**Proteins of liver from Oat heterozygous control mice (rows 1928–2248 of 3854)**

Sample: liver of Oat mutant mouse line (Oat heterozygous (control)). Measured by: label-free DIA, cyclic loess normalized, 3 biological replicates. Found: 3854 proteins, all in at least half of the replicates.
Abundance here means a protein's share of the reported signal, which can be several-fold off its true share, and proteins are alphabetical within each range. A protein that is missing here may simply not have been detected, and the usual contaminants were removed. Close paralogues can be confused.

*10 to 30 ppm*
gene,protein
Aak1,AP2-associated protein kinase 1
Abhd11,sn-1-specific diacylglycerol lipase ABHD11
Abhd3,Phospholipase ABHD3
Acad10,Acyl-CoA dehydrogenase family member 10
Acbd3,Golgi resident protein GCP60
Acot1,Acyl-coenzyme A thioesterase 1
Acot11,Acyl-coenzyme A thioesterase 11
Acsl3,Fatty acid CoA ligase Acsl3
Actn2,Alpha-actinin-2
Actr1b,Beta-centractin
Acyp1,Acylphosphatase-1
Add3,Gamma-adducin
Adprs,ADP-ribosylhydrolase ARH3
Ago2,Protein argonaute-2
Agr2,Anterior gradient protein 2 homolog
Ahcyl2,Putative adenosylhomocysteinase 3
Ak1,Adenylate kinase isoenzyme 1
Akr1b7,Aldo-keto reductase family 1 member B7
Aldh18a1,Delta-1-pyrroline-5-carboxylate synthase
Aldh1a2,Retinal dehydrogenase 2
Ank3,Ankyrin-3
Anp32e,Acidic leucine-rich nuclear phosphoprotein 32 family member E
Aoc1,Diamine oxidase [copper-containing]
Appl1,DCC-interacting protein 13-alpha
Aprt,Adenine phosphoribosyltransferase
Arf4,ADP-ribosylation factor 4
Arfip1,Arfaptin-1
Arhgdib,Rho GDP-dissociation inhibitor 2
Asrgl1,Isoaspartyl peptidase/L-asparaginase
Atg7,Ubiquitin-like modifier-activating enzyme ATG7
Atp6v1f,V-type proton ATPase subunit F
Baiap2,BAR/IMD domain-containing adapter protein 2
Brcc3,Lys-63-specific deubiquitinase BRCC36
Btd,Biotinidase
Btf3l4,Transcription factor BTF3 homolog 4
C8g,Complement component C8 gamma chain
Cadps,Calcium-dependent secretion activator 1
Casp1,Caspase-1
Casp3,Caspase-3
Cbx3,Chromobox protein homolog 3
Ccdc25,Coiled-coil domain-containing protein 25
Ccnt1,Cyclin-T1
Cdc42ep4,Cdc42 effector protein 4
Cdhr2,Cadherin-related family member 2
Cdv3,Protein CDV3
Ces1h,Carboxylic ester hydrolase
Cfb,Complement factor B
Cfl2,Cofilin-2
Chordc1,Cysteine and histidine-rich domain-containing protein 1
Ckm,Creatine kinase M-type
Cldn3,Claudin-3
Clpb,Mitochondrial disaggregase
Cltb,Clathrin light chain B
Cmah,Cytidine monophosphate-N-acetylneuraminic acid hydroxylase
Cnga1,Cyclic nucleotide-gated channel alpha-1
Cops2,COP9 signalosome complex subunit 2
Cops6,COP9 signalosome complex subunit 6
Cops7a,COP9 signalosome complex subunit 7a
Coro2b,Coronin-2B
Cox20,"Cytochrome c oxidase assembly protein COX20, mitochondrial"
Cox7a2,"Cytochrome c oxidase subunit 7A2, mitochondrial"
Cpped1,Serine/threonine-protein phosphatase CPPED1
Crat,Carnitine O-acetyltransferase
Crx,Cone-rod homeobox protein
Cryaa,Alpha-crystallin A chain
Crybb2,Beta-crystallin B2
Crym,Ketimine reductase mu-crystallin
Csnk1a1,Casein kinase I isoform alpha
Csnk2b,Casein kinase II subunit beta
Csrp1,Cysteine and glycine-rich protein 1
Cul4a,Cullin-4A
Cxadr,Coxsackievirus and adenovirus receptor homolog
Cyp2b13,Cytochrome P450
Cyp2c66,Cytochrome P450 2C66
Cyp2d11,Cytochrome P450 2D11
Cyp39a1,24-hydroxycholesterol 7-alpha-hydroxylase
Cyp4f14,Leukotriene-B4 omega-hydroxylase 3
Cyp7b1,Cytochrome P450 7B1
Dap3,Small ribosomal subunit protein mS29
Dazap1,DAZ-associated protein 1
Dcakd,Dephospho-CoA kinase domain-containing protein
Dcn,Decorin
Dcps,m7GpppX diphosphatase
Denr,Density-regulated protein
Deptor,DEP domain-containing mTOR-interacting protein
Dhrs7,Dehydrogenase/reductase SDR family member 7
Dlg2,Disks large homolog 2
Dlg3,Disks large homolog 3
Dnajb4,DnaJ homolog subfamily B member 4
Dnajc13,DnaJ heat shock protein family (Hsp40) member C13
Dusp3,Dual specificity protein phosphatase 3
Dync1i2,Cytoplasmic dynein 1 intermediate chain 2
Dynlrb1,Dynein light chain roadblock-type 1
Efl1,Elongation factor-like GTPase 1
Eif1ax,"Eukaryotic translation initiation factor 1A, X-chromosomal"
Eif2b5,Translation initiation factor eIF2B subunit epsilon
Eif4g2,Eukaryotic translation initiation factor 4 gamma 2
Eif4g3,Eukaryotic translation initiation factor 4 gamma 3
Elob,Elongin-B
Eloc,Elongin-C
Eml4,Echinoderm microtubule-associated protein-like 4
Enoph1,Enolase-phosphatase E1
Epb41l3,Band 4.1-like protein 3
Eps8l2,Epidermal growth factor receptor kinase substrate 8-like protein 2
Ergic1,Endoplasmic reticulum-Golgi intermediate compartment protein 1
Ero1a,ERO1-like protein alpha
Ero1b,ERO1-like protein beta
Esyt2,Extended synaptotagmin-2
Faf2,FAS-associated factor 2
Fam162a,Protein FAM162A
Fbxo3,F-box only protein 3
Fkbp5,Peptidyl-prolyl cis-trans isomerase FKBP5
Fmnl2,Formin-like protein 2
Fscn1,Fascin
Gba1,Lysosomal acid glucosylceramidase
Ggcx,Vitamin K-dependent gamma-carboxylase
Glod5,Glyoxalase domain-containing protein 5
Gm4951,Interferon-gamma-inducible GTPase Ifgga2 protein
Gmppa,Mannose-1-phosphate guanylyltransferase regulatory subunit alpha
Gnai3,Guanine nucleotide-binding protein G(i) subunit alpha-3
Gnao1,Guanine nucleotide-binding protein G(o) subunit alpha
Gng12,Guanine nucleotide-binding protein G(I)/G(S)/G(O) subunit gamma-12
Gosr2,Golgi SNAP receptor complex member 2
Gpr182,G-protein coupled receptor 182
Gps1,COP9 signalosome complex subunit 1
Gpx3,Glutathione peroxidase 3
Grb2,Growth factor receptor-bound protein 2
Gsta1,Glutathione S-transferase A1
Gucy1b1,Guanylate cyclase soluble subunit beta-1
Habp4,Intracellular hyaluronan-binding protein 4
Hcfc1,Host cell factor 1
Hexb,Beta-hexosaminidase subunit beta
Hmbs,Porphobilinogen deaminase
Hmgn5,High mobility group nucleosome-binding domain-containing protein 5
Hp1bp3,Heterochromatin protein 1-binding protein 3
Hsdl1,Inactive hydroxysteroid dehydrogenase-like protein 1
Hspa12a,Heat shock 70 kDa protein 12A
Ifi35,Interferon-induced 35 kDa protein homolog
Ifitm3,Interferon-induced transmembrane protein 3
Impdh1,Inosine-5'-monophosphate dehydrogenase 1
Impg1,Interphotoreceptor matrix proteoglycan 1
Inpp1,Inositol polyphosphate 1-phosphatase
Itgav,Integrin alpha-V
Jagn1,Protein jagunal homolog 1
Khdrbs1,"KH domain-containing, RNA-binding, signal transduction-associated protein 1"
Kif21a,Kinesin-like protein KIF21A
L3hypdh,Trans-L-3-hydroxyproline dehydratase
Larp4,La-related protein 4
Lbr,Delta(14)-sterol reductase LBR
Lclat1,Lysocardiolipin acyltransferase 1
Lgals3,Galectin-3
Lgals4,Galectin-4
Lima1,LIM domain and actin-binding protein 1
Lmf1,Lipase maturation factor 1
Lmod1,Leiomodin-1
Luc7l2,Putative RNA-binding protein Luc7-like 2
Luc7l3,Luc7-like protein 3
Man2b2,Epididymis-specific alpha-mannosidase
Map1a,Microtubule-associated protein 1A
Mapk3,Mitogen-activated protein kinase 3
Mapre1,Microtubule-associated protein RP/EB family member 1
Mark3,MAP/microtubule affinity-regulating kinase 3
Mboat7,Membrane-bound acylglycerophosphatidylinositol O-acyltransferase MBOAT7
Mcts1,Malignant T-cell-amplified sequence 1
Mcu,"Calcium uniporter protein, mitochondrial"
Mfn1,Mitofusin-1
Mindy1,Ubiquitin carboxyl-terminal hydrolase MINDY-1
Mmaa,"Methylmalonic aciduria type A homolog, mitochondrial"
Mme,Neprilysin
Mospd2,Motile sperm domain-containing protein 2
Mpdu1,Mannose-P-dolichol utilization defect 1 protein
Mrpl12,Large ribosomal subunit protein bL12m
Mrps14,Small ribosomal subunit protein uS14m
Mrps23,Small ribosomal subunit protein mS23
Mrps5,Small ribosomal subunit protein uS5m
Mrps9,Small ribosomal subunit protein uS9m
Mrrf,"Ribosome-recycling factor, mitochondrial"
Mthfsl,5-formyltetrahydrofolate cyclo-ligase
Mup20,Major urinary protein 20
Myl11,Myosin regulatory light chain 11
Myo1d,Unconventional myosin-Id
Naaladl1,Aminopeptidase NAALADL1
Nae1,NEDD8-activating enzyme E1 regulatory subunit
Naglu,Alpha-N-acetylglucosaminidase
Nans,N-acetylneuraminate-9-phosphate synthase
Ncald,Neurocalcin-delta
Ndrg1,Protein NDRG1
Ndufa5,NADH dehydrogenase [ubiquinone] 1 alpha subcomplex subunit 5
Ndufs5,NADH dehydrogenase [ubiquinone] iron-sulfur protein 5
Nectin1,Nectin-1
Nmt1,Glycylpeptide N-tetradecanoyltransferase 1
Npepl1,Probable aminopeptidase NPEPL1
Nploc4,Nuclear protein localization protein 4 homolog
Nsun2,RNA cytosine C(5)-methyltransferase NSUN2
Nudcd1,NudC domain-containing protein 1
Nup155,Nuclear pore complex protein Nup155
Nup214,Nuclear pore complex protein Nup214
Osgep,tRNA N6-adenosine threonylcarbamoyltransferase
Pak2,Serine/threonine-protein kinase PAK 2
Pcbd2,Pterin-4-alpha-carbinolamine dehydratase 2
Pdcd10,Programmed cell death protein 10
Pde6a,"Rod cGMP-specific 3',5'-cyclic phosphodiesterase subunit alpha"
Pde6b,"Rod cGMP-specific 3',5'-cyclic phosphodiesterase subunit beta"
Pds5b,Sister chromatid cohesion protein PDS5 homolog B
Pfas,Phosphoribosylformylglycinamidine synthase
Pgp,Glycerol-3-phosphate phosphatase
Pik3ap1,Phosphoinositide 3-kinase adapter protein 1
Plcd1,"1-phosphatidylinositol 4,5-bisphosphate phosphodiesterase delta-1"
Pld3,5'-3' exonuclease PLD3
Pmpcb,Mitochondrial-processing peptidase subunit beta
Pnpt1,"Polyribonucleotide nucleotidyltransferase 1, mitochondrial"
Ppm1b,Protein phosphatase 1B
Ppp1cb,Serine/threonine-protein phosphatase PP1-beta catalytic subunit
Prdx6b,Peroxiredoxin-6
Prmt1,Protein arginine N-methyltransferase 1
Prpf40a,Pre-mRNA-processing factor 40 homolog A
Prrc1,Protein PRRC1
Psap,Prosaposin
Psip1,PC4 and SFRS1-interacting protein
Psmb10,Proteasome subunit beta type-10
Psme3,Proteasome activator complex subunit 3
Pspc1,Paraspeckle component 1
Ptpn11,Tyrosine-protein phosphatase non-receptor type 11
Ptpn6,Tyrosine-protein phosphatase non-receptor type 6
Puf60,Poly(U)-binding-splicing factor PUF60
Pvalb,Parvalbumin alpha
Pycard,Apoptosis-associated speck-like protein containing a CARD
Pycr2,Pyrroline-5-carboxylate reductase 2
Rab3a,Ras-related protein Rab-3A
Rab3d,Ras-related protein Rab-3D
Rab6a,Ras-related protein Rab-6A
Rab8b,Ras-related protein Rab-8B
Rabggta,Geranylgeranyl transferase type-2 subunit alpha
Rap1gds1,Rap1 GTPase-GDP dissociation stimulator 1
Rbbp4,Histone-binding protein RBBP4
Rbbp9,Serine hydrolase RBBP9
Rcn1,Reticulocalbin-1
Rcn2,Reticulocalbin-2
Rdh10,Retinol dehydrogenase 10
Rdh16,Retinol dehydrogenase 16
Rigi,Antiviral innate immune response receptor RIG-I
Rnf213,E3 ubiquitin-protein ligase RNF213
Rock2,Rho-associated protein kinase 2
Rpl28,Large ribosomal subunit protein eL28
Rpl34,Large ribosomal subunit protein eL34
Rpl35,Large ribosomal subunit protein uL29
Rpl36,Large ribosomal subunit protein eL36
Rras,Ras-related protein R-Ras
Rtn1,Reticulon-1
Sbds,Ribosome maturation protein SBDS
Scgn,Secretagogin
Sel1l,Protein sel-1 homolog 1
Selenot,Thioredoxin reductase-like selenoprotein T
Sephs1,"Selenide, water dikinase 1"
Serbp1,SERPINE1 mRNA-binding protein 1
Serpina11,Serpin A11
Serpina6,Corticosteroid-binding globulin
Serpinb6b,NK13
Sf3a3,Splicing factor 3A subunit 3
Sh3gl2,Endophilin-A1
Sirt3,NAD-dependent protein deacetylase sirtuin-3
Slc10a1,Hepatic sodium/bile acid cotransporter
Slc25a23,Mitochondrial adenyl nucleotide antiporter SLC25A23
Slc25a42,Mitochondrial coenzyme A transporter SLC25A42
Slc2a1,"Solute carrier family 2, facilitated glucose transporter member 1"
Slc4a10,Sodium-driven chloride bicarbonate exchanger
Slc5a1,Sodium/glucose cotransporter 1
Slmap,Sarcolemmal membrane-associated protein
Smarca5,SWI/SNF-related matrix-associated actin-dependent regulator of chromatin subfamily A member 5
Snap25,Synaptosomal-associated protein 25
Snap47,Synaptosomal-associated protein 47
Snrpa1,U2 small nuclear ribonucleoprotein A'
Snu13,NHP2-like protein 1
Snx6,Sorting nexin-6
Snx9,Sorting nexin-9
Sorbs1,Sorbin and SH3 domain-containing protein 1
Sorbs2,Sorbin and SH3 domain-containing protein 2
Spryd4,SPRY domain-containing protein 4
Spta1,"Spectrin alpha chain, erythrocytic 1"
Sri,Sorcin
Ssrp1,FACT complex subunit SSRP1
Steap3,Metalloreductase STEAP3
Stk25,Serine/threonine-protein kinase 25
Stmn1,Stathmin
Stom,Stomatin
Stx12,Syntaxin-12
Sult2b1,Sulfotransferase 2B1
Sult5a1,Sulfotransferase
Supt5h,Transcription elongation factor SPT5
Sv2b,Synaptic vesicle glycoprotein 2B
Taok3,Serine/threonine-protein kinase TAO3
Tbca,Tubulin-specific chaperone A
Tfr2,Transferrin receptor protein 2
Thumpd1,THUMP domain-containing protein 1
Timm17b,Mitochondrial import inner membrane translocase subunit Tim17-B
Tmed2,Transmembrane emp24 domain-containing protein 2
Tmem30a,Cell cycle control protein 50A
Tpd52,Tumor protein D52
Trim14,Tripartite motif-containing protein 14
Trnt1,"CCA tRNA nucleotidyltransferase 1, mitochondrial"
Tsfm,"Elongation factor Ts, mitochondrial"
Uba2,SUMO-activating enzyme subunit 2
Ubap2l,Ubiquitin-associated protein 2-like
Ube2j1,Ubiquitin-conjugating enzyme E2 J1
Ube2m,NEDD8-conjugating enzyme Ubc12
Ube3a,Ubiquitin-protein ligase E3A
Ubqln1,Ubiquilin-1
Usp15,Ubiquitin carboxyl-terminal hydrolase 15
Usp4,Ubiquitin carboxyl-terminal hydrolase 4
Usp7,Ubiquitin carboxyl-terminal hydrolase 7
Vac14,Protein VAC14 homolog
Vapa,Vesicle-associated membrane protein-associated protein A
Vkorc1l1,Vitamin K epoxide reductase complex subunit 1-like protein 1
Vps13c,Intermembrane lipid transfer protein VPS13C
Vps25,Vacuolar protein-sorting-associated protein 25
Vps36,Vacuolar protein-sorting-associated protein 36
Xpo7,Exportin-7
Ybx3,Y-box-binding protein 3
Yme1l1,ATP-dependent zinc metalloprotease YME1L1
Zc3hav1,Zinc finger CCCH-type antiviral protein 1
Zmpste24,CAAX prenyl protease 1 homolog